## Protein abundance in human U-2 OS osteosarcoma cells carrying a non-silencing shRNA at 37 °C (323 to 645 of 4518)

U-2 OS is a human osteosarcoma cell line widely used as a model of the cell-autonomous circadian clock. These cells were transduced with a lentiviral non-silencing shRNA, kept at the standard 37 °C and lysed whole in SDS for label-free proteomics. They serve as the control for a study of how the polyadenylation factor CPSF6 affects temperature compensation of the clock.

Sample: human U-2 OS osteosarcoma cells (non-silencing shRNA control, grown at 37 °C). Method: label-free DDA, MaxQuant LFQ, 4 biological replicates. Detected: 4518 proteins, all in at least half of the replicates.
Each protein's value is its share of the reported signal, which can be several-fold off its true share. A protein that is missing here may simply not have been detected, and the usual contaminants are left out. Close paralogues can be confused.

Microtubule-associated protein RP/EB family member 1 (MAPRE1): 570 ppm; Heterogeneous nuclear ribonucleoprotein A3 (HNRNPA3): 570 ppm; Small ribosomal subunit protein uS17 (RPS11): 560 ppm; Catenin alpha-1 (CTNNA1): 560 ppm; Unconventional myosin-Ic (MYO1C): 560 ppm; Coatomer subunit beta (COPB1): 560 ppm; Cathepsin B (CTSB): 560 ppm; Small ribosomal subunit protein eS25 (RPS25): 550 ppm; Ran-specific GTPase-activating protein (RANBP1): 550 ppm; Vacuolar protein sorting-associated protein 35 (VPS35): 550 ppm; Eukaryotic translation initiation factor 3 subunit L (EIF3L): 540 ppm; Splicing factor 3B subunit 3 (SF3B3): 540 ppm; Peroxiredoxin-5, mitochondrial (PRDX5): 540 ppm; Very long-chain specific acyl-CoA dehydrogenase, mitochondrial (ACADVL): 540 ppm; Small ribosomal subunit protein uS10 (RPS20): 540 ppm; Lysosome membrane protein 2 (SCARB2): 530 ppm; Heterogeneous nuclear ribonucleoprotein A/B (HNRNPAB): 530 ppm; Thioredoxin domain-containing protein 5 (TXNDC5): 530 ppm; Small ribosomal subunit protein uS8 (RPS15A): 530 ppm; Septin-7 (SEPTIN7): 530 ppm; Importin-5 (IPO5): 530 ppm; Myosin-10 (MYH10): 530 ppm; Ras-related protein Rab-11B (RAB11B): 530 ppm; Adenylate kinase 2, mitochondrial (AK2): 530 ppm; Coatomer subunit gamma-1 (COPG1): 520 ppm; Large ribosomal subunit protein uL13 (RPL13A): 520 ppm; Large ribosomal subunit protein eL21 (RPL21): 520 ppm; Lupus La protein (SSB): 520 ppm; Pyrroline-5-carboxylate reductase 1, mitochondrial (PYCR1): 520 ppm.
Ras GTPase-activating protein-binding protein 1 (G3BP1): 520 ppm; Proteasome subunit alpha type-2 (PSMA2): 520 ppm; Synaptic vesicle membrane protein VAT-1 homolog (VAT1): 520 ppm; Delta-1-pyrroline-5-carboxylate synthase (ALDH18A1): 510 ppm; Drebrin (DBN1): 510 ppm; Nucleosome assembly protein 1-like 4 (NAP1L4): 510 ppm; Aspartate aminotransferase, cytoplasmic (GOT1): 510 ppm; Small ribosomal subunit protein eS17 (RPS17): 510 ppm; Transferrin receptor protein 1 (TFRC): 500 ppm; Large ribosomal subunit protein uL14 (RPL23): 500 ppm; Programmed cell death 6-interacting protein (PDCD6IP): 500 ppm; Septin-2 (SEPTIN2): 500 ppm; Dolichyl-diphosphooligosaccharide--protein glycosyltransferase 48 kDa subunit (DDOST): 500 ppm; ADP-ribosylation factor 1 (ARF1/ARF3): 500 ppm; Alpha-centractin (ACTR1A): 500 ppm; Translationally-controlled tumor protein (TPT1): 480 ppm; Acyl-CoA-binding protein (DBI): 480 ppm; Large ribosomal subunit protein eL19 (RPL19): 480 ppm; Small ribosomal subunit protein uS12 (RPS23): 480 ppm; Far upstream element-binding protein 1 (FUBP1): 470 ppm; GMP synthase [glutamine-hydrolyzing] (GMPS): 470 ppm; Eukaryotic translation initiation factor 3 subunit C (EIF3C/EIF3CL): 470 ppm; Ribosome-binding protein 1 (RRBP1): 460 ppm; RuvB-like 2 (RUVBL2): 460 ppm; LIM and SH3 domain protein 1 (LASP1): 460 ppm; Protein transport protein Sec31A (SEC31A): 460 ppm; Prosaposin (PSAP): 460 ppm; Serine hydroxymethyltransferase, mitochondrial (SHMT2): 460 ppm; Vigilin (HDLBP): 460 ppm.
Heterogeneous nuclear ribonucleoprotein A0 (HNRNPA0): 460 ppm; 116 kDa U5 small nuclear ribonucleoprotein component (EFTUD2): 460 ppm; DNA replication licensing factor MCM6 (MCM6): 460 ppm; WD repeat-containing protein 1 (WDR1): 460 ppm; Signal recognition particle subunit SRP72 (SRP72): 460 ppm; Cold shock domain-containing protein E1 (CSDE1): 460 ppm; ATP-dependent RNA helicase DHX15 (DHX15): 460 ppm; Electron transfer flavoprotein subunit alpha, mitochondrial (ETFA): 450 ppm; DNA replication licensing factor MCM7 (MCM7): 450 ppm; Phosphatidylethanolamine-binding protein 1 (PEBP1): 450 ppm; NADPH:adrenodoxin oxidoreductase, mitochondrial (FDXR): 450 ppm; CTP synthase 1 (CTPS1): 450 ppm; Proteasome subunit alpha type-1 (PSMA1): 450 ppm; Peroxiredoxin-4 (PRDX4): 450 ppm; Guanine nucleotide-binding protein G(i) subunit alpha-2 (GNAI2): 450 ppm; Heterogeneous nuclear ribonucleoprotein D-like (HNRNPDL): 440 ppm; Coatomer subunit beta' (COPB2): 440 ppm; DNA repair nuclease/redox regulator APEX1 (APEX1): 440 ppm; Activated RNA polymerase II transcriptional coactivator p15 (SUB1): 440 ppm; F-actin-capping protein subunit alpha-1 (CAPZA1): 440 ppm; 26S proteasome non-ATPase regulatory subunit 1 (PSMD1): 440 ppm; Probable ATP-dependent RNA helicase DDX17 (DDX17): 440 ppm; Procollagen-lysine,2-oxoglutarate 5-dioxygenase 1 (PLOD1): 440 ppm; Solute carrier family 25 member 3 (SLC25A3): 440 ppm; Phosphatidylinositol transfer protein beta isoform (PITPNB): 430 ppm; Small nuclear ribonucleoprotein Sm D1 (SNRPD1): 430 ppm; Cytochrome c oxidase subunit 2 (MT-CO2): 430 ppm; V-type proton ATPase catalytic subunit A (ATP6V1A): 430 ppm; Src substrate cortactin (CTTN): 430 ppm.
Large ribosomal subunit protein eL33 (RPL35A): 430 ppm; Protein S100-A11 (S100A11): 430 ppm; Cytochrome b-c1 complex subunit 1, mitochondrial (UQCRC1): 420 ppm; Chromodomain-helicase-DNA-binding protein 4 (CHD4): 420 ppm; Large ribosomal subunit protein uL16 (RPL10): 420 ppm; Non-histone chromosomal protein HMG-17 (HMGN2): 420 ppm; RuvB-like 1 (RUVBL1): 420 ppm; RNA transcription, translation and transport factor protein (RTRAF): 420 ppm; Perilipin-3 (PLIN3): 420 ppm; Peptidyl-prolyl cis-trans isomerase FKBP10 (FKBP10): 420 ppm; rRNA 2'-O-methyltransferase fibrillarin (FBL): 420 ppm; Large ribosomal subunit protein uL15 (RPL27A): 420 ppm; Ornithine aminotransferase, mitochondrial (OAT): 420 ppm; Guanine nucleotide-binding protein G(I)/G(S)/G(T) subunit beta-2 (GNB2): 420 ppm; Ubiquitin-like modifier-activating enzyme 6 (UBA6): 420 ppm; Heterogeneous nuclear ribonucleoprotein H3 (HNRNPH3): 410 ppm; Eukaryotic initiation factor 4A-III (EIF4A3): 410 ppm; Mitogen-activated protein kinase 1 (MAPK1): 410 ppm; Endoplasmic reticulum resident protein 44 (ERP44): 410 ppm; Far upstream element-binding protein 2 (KHSRP): 410 ppm; 26S proteasome regulatory subunit 6A (PSMC3): 410 ppm; Leucine--tRNA ligase, cytoplasmic (LARS1): 410 ppm; Proteasome subunit beta type-1 (PSMB1): 410 ppm; Plastin-3 (PLS3): 410 ppm; Ribosomal L1 domain-containing protein 1 (RSL1D1): 410 ppm; Mannosyl-oligosaccharide glucosidase (MOGS): 410 ppm; Lysosome-associated membrane glycoprotein 1 (LAMP1): 410 ppm; Chloride intracellular channel protein 4 (CLIC4): 400 ppm; Eukaryotic translation initiation factor 3 subunit F (EIF3F): 400 ppm.
Serine/arginine-rich splicing factor 3 (SRSF3): 400 ppm; Small ribosomal subunit protein eS24 (RPS24): 400 ppm; Nucleoprotein TPR (TPR): 400 ppm; Serine-threonine kinase receptor-associated protein (STRAP): 400 ppm; B-cell receptor-associated protein 31 (BCAP31): 400 ppm; Protein-glutamine gamma-glutamyltransferase 2 (TGM2): 400 ppm; Adenylosuccinate lyase (ADSL): 400 ppm; Serine/arginine-rich splicing factor 1 (SRSF1): 390 ppm; DNA mismatch repair protein Msh2 (MSH2): 390 ppm; AP-2 complex subunit beta (AP2B1): 390 ppm; DNA mismatch repair protein Msh6 (MSH6): 390 ppm; Translin (TSN): 390 ppm; P antigen family member 2 (PAGE2/PAGE2B): 390 ppm; Beta-2-microglobulin (B2M): 390 ppm; DNA replication licensing factor MCM4 (MCM4): 390 ppm; Glutamine--fructose-6-phosphate aminotransferase [isomerizing] 1 (GFPT1): 390 ppm; DNA replication licensing factor MCM2 (MCM2): 390 ppm; Leukotriene A-4 hydrolase (LTA4H): 390 ppm; Actin-related protein 3 (ACTR3): 380 ppm; Small ribosomal subunit protein uS11 (RPS14): 380 ppm; Clathrin interactor 1 (CLINT1): 380 ppm; Aldo-keto reductase family 1 member A1 (AKR1A1): 380 ppm; Proteasome subunit alpha type-6 (PSMA6): 380 ppm; Adipocyte plasma membrane-associated protein (APMAP): 380 ppm; Actin-related protein 2/3 complex subunit 2 (ARPC2): 380 ppm; Protein arginine N-methyltransferase 1 (PRMT1): 380 ppm; Nicotinamide phosphoribosyltransferase (NAMPT): 380 ppm; Asparagine--tRNA ligase, cytoplasmic (NARS1): 370 ppm; Electrogenic aspartate/glutamate antiporter SLC25A13, mitochondrial (SLC25A13): 370 ppm.
26S proteasome regulatory subunit 6B (PSMC4): 370 ppm; Cytoplasmic aconitate hydratase (ACO1): 370 ppm; Band 4.1-like protein 2 (EPB41L2): 370 ppm; DnaJ homolog subfamily A member 1 (DNAJA1): 370 ppm; Protein NipSnap homolog 1 (NIPSNAP1): 370 ppm; Septin-9 (SEPTIN9): 370 ppm; Small ribosomal subunit protein uS7 (RPS5): 370 ppm; Nucleolar protein 56 (NOP56): 370 ppm; UV excision repair protein RAD23 homolog B (RAD23B): 370 ppm; Barrier-to-autointegration factor (BANF1): 370 ppm; Serine/threonine-protein phosphatase PP1-beta catalytic subunit (PPP1CB): 370 ppm; DNA topoisomerase 2-alpha (TOP2A): 370 ppm; Eukaryotic translation initiation factor 5B (EIF5B): 360 ppm; Echinoderm microtubule-associated protein-like 4 (EML4): 360 ppm; F-actin-capping protein subunit beta (CAPZB): 360 ppm; Nuclear migration protein nudC (NUDC): 360 ppm; Acylamino-acid-releasing enzyme (APEH): 360 ppm; Hepatoma-derived growth factor (HDGF): 360 ppm; Lysosomal acid glucosylceramidase (GBA1): 360 ppm; Small COPII coat GTPase SAR1A (SAR1A): 360 ppm; Large ribosomal subunit protein eL14 (RPL14): 360 ppm; NAD(P) transhydrogenase, mitochondrial (NNT): 360 ppm; Caldesmon (CALD1): 360 ppm; Heterogeneous nuclear ribonucleoprotein F (HNRNPF): 360 ppm; General vesicular transport factor p115 (USO1): 360 ppm; Dynamin-1-like protein (DNM1L): 360 ppm; Thioredoxin-dependent peroxide reductase, mitochondrial (PRDX3): 360 ppm; ATP-dependent DNA helicase Q1 (RECQL): 360 ppm; Small ribosomal subunit protein eS21 (RPS21): 360 ppm.
Host cell factor 1 (HCFC1): 350 ppm; Asparagine synthetase [glutamine-hydrolyzing] (ASNS): 350 ppm; Obg-like ATPase 1 (OLA1): 350 ppm; Cell division control protein 42 homolog (CDC42): 350 ppm; Complement component 1 Q subcomponent-binding protein, mitochondrial (C1QBP): 350 ppm; Activator of 90 kDa heat shock protein ATPase homolog 1 (AHSA1): 350 ppm; Sideroflexin-1 (SFXN1): 350 ppm; Proliferating cell nuclear antigen (PCNA): 350 ppm; Large ribosomal subunit protein eL24 (RPL24): 350 ppm; Ras-related protein Rab-10 (RAB10): 350 ppm; Eukaryotic translation initiation factor 2 subunit 1 (EIF2S1): 350 ppm; D-dopachrome decarboxylase (DDT/DDTL): 350 ppm; Microtubule actin crosslinking factor 1 (MACF1): 350 ppm; Adenosine 5'-monophosphoramidase HINT1 (HINT1): 350 ppm; Large ribosomal subunit protein P1 (RPLP1): 350 ppm; Lysosomal Pro-X carboxypeptidase (PRCP): 350 ppm; Core histone macro-H2A.1 (MACROH2A1): 350 ppm; Large ribosomal subunit protein eL29 (RPL29): 350 ppm; Small ubiquitin-related modifier 2 (SUMO2/SUMO4): 350 ppm; 26S proteasome non-ATPase regulatory subunit 11 (PSMD11): 350 ppm; Eukaryotic translation initiation factor 4H (EIF4H): 340 ppm; Structural maintenance of chromosomes protein 4 (SMC4): 340 ppm; Kinesin-1 heavy chain (KIF5B): 340 ppm; Proteasome subunit alpha type-3 (PSMA3): 340 ppm; Parkinson disease protein 7 (PARK7): 340 ppm; Signal recognition particle subunit SRP68 (SRP68): 340 ppm; Reticulon-4 (RTN4): 340 ppm; Acetyl-CoA acetyltransferase, mitochondrial (ACAT1): 340 ppm; Large ribosomal subunit protein eL28 (RPL28): 340 ppm.
Multiple coagulation factor deficiency protein 2 (MCFD2): 340 ppm; Heat shock factor-binding protein 1 (HSBP1): 340 ppm; Ras-related protein Rap-1A (RAP1A): 340 ppm; ATP synthase peripheral stalk subunit b, mitochondrial (ATP5PB): 330 ppm; TATA-binding protein-associated factor 2N (TAF15): 330 ppm; Large ribosomal subunit protein eL34 (RPL34): 330 ppm; High mobility group protein HMG-I/HMG-Y (HMGA1): 330 ppm; Medium-chain specific acyl-CoA dehydrogenase, mitochondrial (ACADM): 330 ppm; Splicing factor 3A subunit 1 (SF3A1): 330 ppm; Adenine phosphoribosyltransferase (APRT): 330 ppm; Interleukin-18 (IL18): 330 ppm; Peptidyl-prolyl cis-trans isomerase FKBP1A (FKBP1A): 330 ppm; Coronin-1C (CORO1C): 330 ppm; Ubiquitin carboxyl-terminal hydrolase 7 (USP7): 330 ppm; Fermitin family homolog 2 (FERMT2): 330 ppm; Dynactin subunit 1 (DCTN1): 330 ppm; Isocitrate dehydrogenase [NADP] cytoplasmic (IDH1): 330 ppm; Coactosin-like protein (COTL1): 320 ppm; Nascent polypeptide-associated complex subunit alpha, muscle-specific form (NACA): 320 ppm; Copine-3 (CPNE3): 320 ppm; Proteasome subunit alpha type-4 (PSMA4): 320 ppm; Annexin A7 (ANXA7): 320 ppm; Eukaryotic translation initiation factor 3 subunit E (EIF3E): 320 ppm; Calcyclin-binding protein (CACYBP): 320 ppm; 26S proteasome regulatory subunit 8 (PSMC5): 320 ppm; Vesicle-trafficking protein SEC22b (SEC22B): 320 ppm; Cytochrome c oxidase subunit 4 isoform 1, mitochondrial (COX4I1): 320 ppm; Prolyl 3-hydroxylase 1 (P3H1): 320 ppm; Structural maintenance of chromosomes protein 1A (SMC1A): 320 ppm.
ERO1-like protein alpha (ERO1A): 320 ppm; WD repeat-containing protein 11 (WDR11): 320 ppm; Prolyl endopeptidase (PREP): 310 ppm; Prolyl 4-hydroxylase subunit alpha-1 (P4HA1): 310 ppm; Transforming protein RhoA (RHOA): 310 ppm; Prenylcysteine oxidase 1 (PCYOX1): 310 ppm; Ras-related protein Rab-7a (RAB7A): 310 ppm; S-formylglutathione hydrolase (ESD): 310 ppm; Leucine-rich repeat-containing protein 59 (LRRC59): 310 ppm; Glutamate dehydrogenase 1, mitochondrial (GLUD1): 310 ppm; Cytoplasmic FMR1-interacting protein 1 (CYFIP1): 310 ppm; Galectin-3-binding protein (LGALS3BP): 310 ppm; Lamin-B2 (LMNB2): 310 ppm; RNA cytosine C(5)-methyltransferase NSUN2 (NSUN2): 310 ppm; Radixin (RDX): 300 ppm; Small ribosomal subunit protein eS26 (RPS26/RPS26P11): 300 ppm; Peroxisomal multifunctional enzyme type 2 (HSD17B4): 300 ppm; Dihydrolipoyl dehydrogenase, mitochondrial (DLD): 300 ppm; THO complex subunit 4 (ALYREF): 300 ppm; Eukaryotic translation initiation factor 4B (EIF4B): 300 ppm; 2,4-dienoyl-CoA reductase [(3E)-enoyl-CoA-producing], mitochondrial (DECR1): 300 ppm; Dynactin subunit 2 (DCTN2): 300 ppm; Glutathione S-transferase omega-1 (GSTO1): 300 ppm; Transmembrane emp24 domain-containing protein 10 (TMED10): 300 ppm; Serine/arginine-rich splicing factor 2 (SRSF2): 300 ppm; EGF-like repeat and discoidin I-like domain-containing protein 3 (EDIL3): 300 ppm; FACT complex subunit SPT16 (SUPT16H): 290 ppm; Protein transport protein Sec24C (SEC24C): 290 ppm; Annexin A4 (ANXA4): 290 ppm.
Eukaryotic translation initiation factor 3 subunit D (EIF3D): 290 ppm; Eukaryotic translation initiation factor 2 subunit 3 (EIF2S3/EIF2S3B): 290 ppm; Large ribosomal subunit protein uL13m (MRPL13): 290 ppm; Structural maintenance of chromosomes protein 3 (SMC3): 290 ppm; ELAV-like protein 1 (ELAVL1): 290 ppm; Importin-7 (IPO7): 290 ppm; Annexin A11 (ANXA11): 290 ppm; Proteasome subunit beta type-4 (PSMB4): 290 ppm; Cytochrome c oxidase subunit 5A, mitochondrial (COX5A): 290 ppm; Heat shock protein 75 kDa, mitochondrial (TRAP1): 290 ppm; Signal transducer and activator of transcription 1-alpha/beta (STAT1): 290 ppm; Flap endonuclease 1 (FEN1): 290 ppm; Dihydrolipoyllysine-residue acetyltransferase component of pyruvate dehydrogenase complex, mitochondrial (DLAT): 290 ppm; Alcohol dehydrogenase class-3 (ADH5): 290 ppm; Twinfilin-1 (TWF1): 290 ppm; Methionine--tRNA ligase, cytoplasmic (MARS1): 290 ppm; Vesicle-fusing ATPase (NSF): 280 ppm; Nucleolar protein 58 (NOP58): 280 ppm; Procollagen galactosyltransferase 1 (COLGALT1): 280 ppm; Endoplasmic reticulum aminopeptidase 1 (ERAP1): 280 ppm; 26S proteasome non-ATPase regulatory subunit 3 (PSMD3): 280 ppm; Aldo-keto reductase family 1 member B1 (AKR1B1): 280 ppm; Mitochondrial dicarboxylate carrier (B4DLN1): 280 ppm; U1 small nuclear ribonucleoprotein 70 kDa (SNRNP70): 280 ppm; 26S proteasome non-ATPase regulatory subunit 6 (PSMD6): 280 ppm; Peptidyl-prolyl cis-trans isomerase FKBP3 (FKBP3): 280 ppm; Cell cycle and apoptosis regulator protein 2 (CCAR2): 280 ppm; Transportin-1 (TNPO1): 280 ppm; ATP synthase F(1) complex subunit gamma, mitochondrial (ATP5F1C): 280 ppm.
Glutathione S-transferase Mu 3 (GSTM3): 280 ppm; Vesicular integral-membrane protein VIP36 (LMAN2): 280 ppm; Twinfilin-2 (TWF2): 280 ppm; Vesicle-associated membrane protein-associated protein A (VAPA): 280 ppm; UDP-glucose 6-dehydrogenase (UGDH): 280 ppm; Extended synaptotagmin-1 (ESYT1): 280 ppm; Melanoma-associated antigen 10 (MAGEA10): 280 ppm; Small nuclear ribonucleoprotein Sm D3 (SNRPD3): 270 ppm; Histone-binding protein RBBP7 (RBBP7): 270 ppm; Lysosomal alpha-glucosidase (GAA): 270 ppm; Melanoma-associated antigen D2 (MAGED2): 270 ppm; Putative protein-lysine deacylase ABHD14B (ABHD14B): 270 ppm; Transaldolase (TALDO1): 270 ppm; 3-hydroxyacyl-CoA dehydrogenase type-2 (HSD17B10): 270 ppm; Fatty acid-binding protein 5 (FABP5): 270 ppm; Splicing factor 3B subunit 2 (SF3B2): 270 ppm; Transcription intermediary factor 1-beta (TRIM28): 270 ppm; Importin subunit alpha-1 (KPNA2): 270 ppm; Large ribosomal subunit protein uL29 (RPL35): 270 ppm; Protein mago nashi homolog 2 (MAGOHB): 270 ppm; AP-2 complex subunit alpha-1 (AP2A1): 270 ppm; Tight junction protein 1 (TJP1): 270 ppm; Structural maintenance of chromosomes protein 2 (SMC2): 270 ppm; Ubiquitin-conjugating enzyme E2 N (UBE2N/UBE2NL): 270 ppm; Pyruvate dehydrogenase E1 component subunit alpha, somatic form, mitochondrial (PDHA1): 270 ppm; CD166 antigen (ALCAM): 270 ppm; Non-selective voltage-gated ion channel VDAC3 (VDAC3): 270 ppm; Translocon-associated protein subunit delta (SSR4): 270 ppm; Coatomer subunit delta (ARCN1): 270 ppm.
Zinc finger protein 638 (ZNF638): 270 ppm; E3 SUMO-protein ligase RanBP2 (RANBP2): 270 ppm; tRNA pseudouridine synthase (PUS1): 270 ppm; AMP deaminase 2 (AMPD2): 260 ppm.